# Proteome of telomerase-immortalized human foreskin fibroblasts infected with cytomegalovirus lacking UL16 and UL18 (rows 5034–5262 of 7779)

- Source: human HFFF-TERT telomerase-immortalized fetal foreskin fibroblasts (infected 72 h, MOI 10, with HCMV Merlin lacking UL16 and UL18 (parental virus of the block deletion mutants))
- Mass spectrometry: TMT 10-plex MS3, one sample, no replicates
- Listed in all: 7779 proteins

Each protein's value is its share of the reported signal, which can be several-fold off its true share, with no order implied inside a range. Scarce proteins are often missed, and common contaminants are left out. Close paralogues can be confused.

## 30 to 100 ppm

| symbol | protein | matched species |
| --- | --- | --- |
| ABL2 | Tyrosine-protein kinase ABL2 | Homo sapiens |
| ACAD8 | Isobutyryl-CoA dehydrogenase, mitochondrial | Homo sapiens |
| ACSS1 | Acetyl-coenzyme A synthetase 2-like, mitochondrial | Homo sapiens |
| AFG1L | AFG1-like ATPase | Homo sapiens |
| AHR | Aryl hydrocarbon receptor | Homo sapiens |
| AMD1 | S-adenosylmethionine decarboxylase proenzyme | Homo sapiens |
| ANKRD13A | Ankyrin repeat domain-containing protein 13A | Homo sapiens |
| ANKRD27 | Ankyrin repeat domain-containing protein 27 | Homo sapiens |
| ANKRD46 | Ankyrin repeat domain-containing protein 46 | Homo sapiens |
| ANKRD52 | Serine/threonine-protein phosphatase 6 regulatory ankyrin repeat subunit C | Homo sapiens |
| AP4B1 | AP-4 complex subunit beta-1 | Homo sapiens |
| AP4E1 | AP-4 complex subunit epsilon-1 | Homo sapiens |
| APTX | Aprataxin | Homo sapiens |
| ARB2A | Cotranscriptional regulator ARB2A | Homo sapiens |
| ARFRP1 | ADP-ribosylation factor-related protein 1 | Homo sapiens |
| ARID3A | AT-rich interactive domain-containing protein 3A | Homo sapiens |
| ARMCX2 | Armadillo repeat-containing X-linked protein 2 | Homo sapiens |
| ARPIN | Arpin | Homo sapiens |
| ATM | Serine-protein kinase ATM | Homo sapiens |
| BANP | Protein BANP | Homo sapiens |
| BCKDK | Branched-chain alpha-ketoacid dehydrogenase kinase | Homo sapiens |
| BLTP3A | Bridge-like lipid transfer protein family member 3A | Homo sapiens |
| BNIP2 | BCL2/adenovirus E1B 19 kDa protein-interacting protein 2 | Homo sapiens |
| BRD9 | Bromodomain-containing protein 9 | Homo sapiens |
| C1GALT1 | Glycoprotein-N-acetylgalactosamine 3-beta-galactosyltransferase 1 | Homo sapiens |
| C2orf69 | Mitochondrial protein C2orf69 | Homo sapiens |
| CDK6 | Cyclin-dependent kinase 6 | Homo sapiens |
| CENPC | Centromere protein C | Homo sapiens |
| CEP44 | Centrosomal protein of 44 kDa | Homo sapiens |
| CHAF1B | Chromatin assembly factor 1 subunit B | Homo sapiens |
| CHKB | Choline/ethanolamine kinase | Homo sapiens |
| CIR1 | Corepressor interacting with RBPJ 1 | Homo sapiens |
| CISD3 | CDGSH iron-sulfur domain-containing protein 3, mitochondrial | Homo sapiens |
| CLMN | Calmin | Homo sapiens |
| CMC2 | COX assembly mitochondrial protein 2 homolog | Homo sapiens |
| CNRIP1 | CB1 cannabinoid receptor-interacting protein 1 | Homo sapiens |
| COPS7B | COP9 signalosome complex subunit 7b | Homo sapiens |
| CUL7 | Cullin-7 | Homo sapiens |
| CWF19L2 | CWF19-like protein 2 | Homo sapiens |
| CYB5R4 | Cytochrome b5 reductase 4 | Homo sapiens |
| CYTH1 | Cytohesin-1 | Homo sapiens |
| DHODH | Dihydroorotate dehydrogenase (quinone), mitochondrial | Homo sapiens |
| DMAC2L | ATP synthase subunit s, mitochondrial | Homo sapiens |
| DNAJA4 | DnaJ homolog subfamily A member 4 | Homo sapiens |
| DOK1 | Docking protein 1 | Homo sapiens |
| DTL | Denticleless protein homolog | Homo sapiens |
| DTNB | Dystrobrevin beta | Homo sapiens |
| DVL3 | Segment polarity protein dishevelled homolog DVL-3 | Homo sapiens |
| EBAG9 | Receptor-binding cancer antigen expressed on SiSo cells | Homo sapiens |
| EIF2AK3 | Eukaryotic translation initiation factor 2-alpha kinase 3 | Homo sapiens |
| EPB41L3 | Band 4.1-like protein 3 | Homo sapiens |
| ERI1 | 3'-5' exoribonuclease 1 | Homo sapiens |
| ERMP1 | Endoplasmic reticulum metallopeptidase 1 | Homo sapiens |
| EYA3 | Protein phosphatase EYA3 | Homo sapiens |
| EZH2 | Histone-lysine N-methyltransferase EZH2 | Homo sapiens |
| FADD | FAS-associated death domain protein | Homo sapiens |
| FBXO28 | F-box only protein 28 | Homo sapiens |
| FBXW11 | F-box/WD repeat-containing protein 11 | Homo sapiens |
| FCHSD1 | F-BAR and double SH3 domains protein 1 | Homo sapiens |
| FHL3 | Four and a half LIM domains protein 3 | Homo sapiens |
| FILIP1L | Filamin A-interacting protein 1-like | Homo sapiens |
| GABARAPL2 | Gamma-aminobutyric acid receptor-associated protein-like 2 | Homo sapiens |
| GBP3 | Guanylate-binding protein 3 | Homo sapiens |
| GDF15 | Growth/differentiation factor 15 | Homo sapiens |
| GEMIN8 | Gem-associated protein 8 | Homo sapiens |
| GPR108 | Protein GPR108 | Homo sapiens |
| GTPBP2 | GTP-binding protein 2 | Homo sapiens |
| GYG2 | Glycogenin-2 | Homo sapiens |
| HMGCR | 3-hydroxy-3-methylglutaryl-coenzyme A reductase | Homo sapiens |
| IGFBP5 | Insulin-like growth factor-binding protein 5 | Homo sapiens |
| INSR | Insulin receptor | Homo sapiens |
| INTS2 | Integrator complex subunit 2 | Homo sapiens |
| IQGAP2 | Ras GTPase-activating-like protein IQGAP2 | Homo sapiens |
| ISG20 | Interferon-stimulated gene 20 kDa protein | Homo sapiens |
| ITPRIP | Inositol 1,4,5-trisphosphate receptor-interacting protein | Homo sapiens |
| JMJD1C | Probable JmjC domain-containing histone demethylation protein 2C | Homo sapiens |
| JUNB | Transcription factor JunB | Homo sapiens |
| KDM4A | Lysine-specific demethylase 4A | Homo sapiens |
| KIF15 | Kinesin-like protein KIF15 | Homo sapiens |
| KIF22 | Kinesin-like protein KIF22 | Homo sapiens |
| LAMA5 | Laminin subunit alpha-5 | Homo sapiens |
| LHPP | Phospholysine phosphohistidine inorganic pyrophosphate phosphatase | Homo sapiens |
| LIN7C | Protein lin-7 homolog C | Homo sapiens |
| LRCH1 | Leucine-rich repeat and calponin homology domain-containing protein 1 | Homo sapiens |
| LRRC20 | Leucine-rich repeat-containing protein 20 | Homo sapiens |
| LSM3 | U6 snRNA-associated Sm-like protein LSm3 | Homo sapiens |
| LSM4 | U6 snRNA-associated Sm-like protein LSm4 | Homo sapiens |
| LUM | Lumican | Homo sapiens |
| MACO1 | Macoilin | Homo sapiens |
| MAPK9 | Mitogen-activated protein kinase 9 | Homo sapiens |
| MAST2 | Microtubule-associated serine/threonine-protein kinase 2 | Homo sapiens |
| ME3 | NADP-dependent malic enzyme, mitochondrial | Homo sapiens |
| MED26 | Mediator of RNA polymerase II transcription subunit 26 | Homo sapiens |
| MGST3 | Glutathione S-transferase 3, mitochondrial | Homo sapiens |
| MOCOS | Molybdenum cofactor sulfurase | Homo sapiens |
| MOXD1 | DBH-like monooxygenase protein 1 | Homo sapiens |
| MT-ATP8 | ATP synthase F(0) complex subunit 8 | Homo sapiens |
| MTF2 | Metal-response element-binding transcription factor 2 | Homo sapiens |
| MTX3 | Metaxin-3 | Homo sapiens |
| MYO15A | Unconventional myosin-XV | Homo sapiens |
| NAT1 | Arylamine N-acetyltransferase 1 | Homo sapiens |
| NBEAL1 | Neurobeachin-like protein 1 | Homo sapiens |
| NCK2 | Cytoplasmic protein NCK2 | Homo sapiens |
| NDEL1 | Nuclear distribution protein nudE-like 1 | Homo sapiens |
| NDUFB3 | NADH dehydrogenase [ubiquinone] 1 beta subcomplex subunit 3 | Homo sapiens |
| NDUFB5 | NADH dehydrogenase [ubiquinone] 1 beta subcomplex subunit 5, mitochondrial | Homo sapiens |
| NEMP1 | Nuclear envelope integral membrane protein 1 | Homo sapiens |
| NEPRO | Nucleolus and neural progenitor protein | Homo sapiens |
| NFKBIL1 | NF-kappa-B inhibitor-like protein 1 | Homo sapiens |
| NISCH | Nischarin | Homo sapiens |
| NOL3 | Nucleolar protein 3 | Homo sapiens |
| NRF1 | Nuclear respiratory factor 1 | Homo sapiens |
| NSMCE2 | E3 SUMO-protein ligase NSE2 | Homo sapiens |
| NUP43 | Nucleoporin Nup43 | Homo sapiens |
| OSBPL10 | Oxysterol-binding protein-related protein 10 | Homo sapiens |
| OSBPL5 | Oxysterol-binding protein-related protein 5 | Homo sapiens |
| OXSM | 3-oxoacyl-[acyl-carrier-protein] synthase, mitochondrial | Homo sapiens |
| PAAT | ATPase PAAT | Homo sapiens |
| PAN3 | PAN2-PAN3 deadenylation complex subunit PAN3 | Homo sapiens |
| PARS2 | Probable proline--tRNA ligase, mitochondrial | Homo sapiens |
| PDCD2L | Programmed cell death protein 2-like | Homo sapiens |
| PDE6D | Retinal rod rhodopsin-sensitive cGMP 3',5'-cyclic phosphodiesterase subunit delta | Homo sapiens |
| PDXP | Chronophin | Homo sapiens |
| PEF1 | Peflin | Homo sapiens |
| PHF10 | PHD finger protein 10 | Homo sapiens |
| PHRF1 | PHD and RING finger domain-containing protein 1 | Homo sapiens |
| PI4K2B | Phosphatidylinositol 4-kinase type 2-beta | Homo sapiens |
| PIP4P1 | Type 1 phosphatidylinositol 4,5-bisphosphate 4-phosphatase | Homo sapiens |
| PIP4P2 | Type 2 phosphatidylinositol 4,5-bisphosphate 4-phosphatase | Homo sapiens |
| PLA2G15 | Lysosomal phospholipase A and acyltransferase | Homo sapiens |
| PLEKHF1 | Pleckstrin homology domain-containing family F member 1 | Homo sapiens |
| PLIN2 | Perilipin-2 | Homo sapiens |
| POLR3C | DNA-directed RNA polymerase III subunit RPC3 | Homo sapiens |
| PPP1R13L | RelA-associated inhibitor | Homo sapiens |
| PPP1R37 | Protein phosphatase 1 regulatory subunit 37 | Homo sapiens |
| PPP4C | Serine/threonine-protein phosphatase 4 catalytic subunit | Homo sapiens |
| PRNP | Major prion protein | Homo sapiens |
| PRTFDC1 | Phosphoribosyltransferase domain-containing protein 1 | Homo sapiens |
| PRUNE1 | Exopolyphosphatase PRUNE1 | Homo sapiens |
| PTAR1 | Protein prenyltransferase alpha subunit repeat-containing protein 1 | Homo sapiens |
| PTGR2 | Prostaglandin reductase 2 | Homo sapiens |
| PUS10 | tRNA pseudouridine synthase Pus10 | Homo sapiens |
| PUS3 | tRNA pseudouridine(38/39) synthase | Homo sapiens |
| RAB8B | Ras-related protein Rab-8B | Homo sapiens |
| RANBP10 | Ran-binding protein 10 | Homo sapiens |
| RASA4B | Ras GTPase-activating protein 4B | Homo sapiens |
| RBIS | Ribosomal biogenesis factor | Homo sapiens |
| RBM42 | RNA-binding protein 42 | Homo sapiens |
| RHPN2 | Rhophilin-2 | Homo sapiens |
| RING1 | E3 ubiquitin-protein ligase RING1 | Homo sapiens |
| RIOK1 | Serine/threonine-protein kinase RIO1 | Homo sapiens |
| RNASEL | 2-5A-dependent ribonuclease | Homo sapiens |
| RND3 | Rho-related GTP-binding protein RhoE | Homo sapiens |
| RSL24D1 | Probable ribosome biogenesis protein RLP24 | Homo sapiens |
| SCAMP2 | Secretory carrier-associated membrane protein 2 | Homo sapiens |
| SCO2 | Protein SCO2 homolog, mitochondrial | Homo sapiens |
| SELENBP1 | Methanethiol oxidase | Homo sapiens |
| SENP8 | Sentrin-specific protease 8 | Homo sapiens |
| SERPINB7 | Serpin B7 | Homo sapiens |
| SLBP | Histone RNA hairpin-binding protein | Homo sapiens |
| SLC12A2 | Solute carrier family 12 member 2 | Homo sapiens |
| SLC27A6 | Long-chain fatty acid transport protein 6 | Homo sapiens |
| SLC2A3 | Solute carrier family 2, facilitated glucose transporter member 3 | Homo sapiens |
| SLC7A6OS | Probable RNA polymerase II nuclear localization protein SLC7A6OS | Homo sapiens |
| SNRK | SNF-related serine/threonine-protein kinase | Homo sapiens |
| SNRPF | Small nuclear ribonucleoprotein F | Homo sapiens |
| SNX11 | Sorting nexin-11 | Homo sapiens |
| SOX9 | Transcription factor SOX-9 | Homo sapiens |
| SPIRE1 | Protein spire homolog 1 | Homo sapiens |
| SSU72 | RNA polymerase II subunit A C-terminal domain phosphatase SSU72 | Homo sapiens |
| STARD3NL | STARD3 N-terminal-like protein | Homo sapiens |
| STARD7 | StAR-related lipid transfer protein 7, mitochondrial | Homo sapiens |
| STON1 | Stonin-1 | Homo sapiens |
| STRN4 | Striatin-4 | Homo sapiens |
| TAF1 | Transcription initiation factor TFIID subunit 1 | Homo sapiens |
| TAF3 | Transcription initiation factor TFIID subunit 3 | Homo sapiens |
| TAF6L | TAF6-like RNA polymerase II p300/CBP-associated factor-associated factor 65 kDa subunit 6L | Homo sapiens |
| TARBP2 | RISC-loading complex subunit TARBP2 | Homo sapiens |
| TAX1BP3 | Tax1-binding protein 3 | Homo sapiens |
| TBC1D17 | TBC1 domain family member 17 | Homo sapiens |
| TBCEL | Tubulin-specific chaperone cofactor E-like protein | Homo sapiens |
| TLK2 | Serine/threonine-protein kinase tousled-like 2 | Homo sapiens |
| TMEM237 | Transmembrane protein 237 | Homo sapiens |
| TNIP1 | TNFAIP3-interacting protein 1 | Homo sapiens |
| TRAPPC6B | Trafficking protein particle complex subunit 6B | Homo sapiens |
| TRIT1 | tRNA dimethylallyltransferase | Homo sapiens |
| TTC14 | Tetratricopeptide repeat protein 14 | Homo sapiens |
| TTC19 | Tetratricopeptide repeat protein 19, mitochondrial | Homo sapiens |
| TTF1 | Transcription termination factor 1 | Homo sapiens |
| TTMP | TPA-induced transmembrane protein | Homo sapiens |
| TUBGCP4 | Gamma-tubulin complex component 4 | Homo sapiens |
| UBAC1 | Ubiquitin-associated domain-containing protein 1 | Homo sapiens |
| UBE2E1 | Ubiquitin-conjugating enzyme E2 E1 | Homo sapiens |
| UBE2J1 | Ubiquitin-conjugating enzyme E2 J1 | Homo sapiens |
| UL117 | Protein UL117 | Human cytomegalovirus |
| UL145 | Protein UL145 | Human cytomegalovirus |
| UL38 | Apoptosis inhibitor UL38 | Human cytomegalovirus |
| UL40 | Protein UL40 | Human cytomegalovirus |
| UQCRH | Cytochrome b-c1 complex subunit 6, mitochondrial | Homo sapiens |
| USP40 | Ubiquitin carboxyl-terminal hydrolase 40 | Homo sapiens |
| WARS2 | Tryptophan--tRNA ligase, mitochondrial | Homo sapiens |
| WDR13 | WD repeat-containing protein 13 | Homo sapiens |
| WDR37 | WD repeat-containing protein 37 | Homo sapiens |
| WDR4 | tRNA (guanine-N(7)-)-methyltransferase non-catalytic subunit WDR4 | Homo sapiens |
| WDR59 | GATOR2 complex protein WDR59 | Homo sapiens |
| WIPI1 | WD repeat domain phosphoinositide-interacting protein 1 | Homo sapiens |
| ZFAND1 | AN1-type zinc finger protein 1 | Homo sapiens |
| ZFYVE9 | Zinc finger FYVE domain-containing protein 9 | Homo sapiens |
| ZNF148 | Zinc finger protein 148 | Homo sapiens |
| ZNF384 | Zinc finger protein 384 | Homo sapiens |
| ZNF703 | Zinc finger protein 703 | Homo sapiens |
| ZNF706 | Zinc finger protein 706 | Homo sapiens |

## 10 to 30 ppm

| gene | description |
| --- | --- |
| CCDC90B | Coiled-coil domain-containing protein 90B, mitochondrial |
| CLCN3 | H(+)/Cl(-) exchange transporter 3 |
| DCK | Deoxycytidine kinase |
| GMEB2 | Glucocorticoid modulatory element-binding protein 2 |
| GOLM1 | Golgi membrane protein 1 |
| HCFC2 | Host cell factor 2 |
| KIAA0930 | Uncharacterized protein KIAA0930 |
| LTBP2 | Latent-transforming growth factor beta-binding protein 2 |
| MACROD2 | ADP-ribose glycohydrolase MACROD2 |
| NUMBL | Numb-like protein |
| QSOX2 | Sulfhydryl oxidase 2 |
| RAB24 | Ras-related protein Rab-24 |
| SLC38A2 | Sodium-coupled neutral amino acid symporter 2 |
| SNTA1 | Alpha-1-syntrophin |
| SYNJ2BP | Synaptojanin-2-binding protein |
| SZRD1 | SUZ RNA-binding domain-containing |
| TIMM23 | Mitochondrial import inner membrane translocase subunit Tim23 |